== PTPRC, Receptor-type tyrosine-protein phosphatase C in Bos taurus ==

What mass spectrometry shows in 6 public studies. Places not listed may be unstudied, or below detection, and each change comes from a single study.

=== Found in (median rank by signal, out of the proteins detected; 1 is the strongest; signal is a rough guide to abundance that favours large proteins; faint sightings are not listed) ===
• peripheral blood lymphocytes | no. 5 of 1900 (1 study)
• milk somatic cells | no. 370 of 1500 (1 study)
• testis | no. 1200 of 4400 (1 study)
• arcuate nucleus | no. 1900 of 4300 (1 study)
• kidney | no. 2600 of 5200 (1 study)

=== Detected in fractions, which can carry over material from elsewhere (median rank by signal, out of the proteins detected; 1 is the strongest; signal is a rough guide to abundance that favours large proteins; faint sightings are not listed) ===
• BL20 cells, extracellular vesicles (Bos taurus with Theileria annulata) | no. 19 of 810 (1 study)